# Sus scrofa Ig-like domain-containing protein (A0A8W4FC15)

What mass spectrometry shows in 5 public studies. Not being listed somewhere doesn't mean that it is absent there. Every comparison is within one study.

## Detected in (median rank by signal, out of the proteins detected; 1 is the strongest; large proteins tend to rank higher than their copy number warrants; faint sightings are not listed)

* cerebrospinal fluid — #3 of 740 (1 study)
* lung — #40 of 6100 (1 study)
* oocytes — #320 of 1700 (1 study)
* caudate nucleus — #960 of 5100 (1 study)
* cerebral cortex — #1000 of 4600 (1 study)
* anterior pituitary cells — #2300 of 6400 (1 study)

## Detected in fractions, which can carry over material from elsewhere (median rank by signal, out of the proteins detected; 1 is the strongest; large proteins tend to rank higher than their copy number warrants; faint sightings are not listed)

* blood plasma, depleted of abundant proteins — #11 of 1100 (1 study)